Zea mays Hsp20/alpha crystallin family protein (LOC100283821)

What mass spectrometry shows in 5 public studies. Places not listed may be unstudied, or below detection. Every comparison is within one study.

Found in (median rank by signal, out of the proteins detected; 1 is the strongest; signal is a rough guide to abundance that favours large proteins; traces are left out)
leaf [no. 380 of 1700 (1 study)]
root [no. 640 of 2200 (3 studies, 280 to 960)]
root (Zea mays with Herbaspirillum seropedicae) [no. 700 of 1000 (1 study)]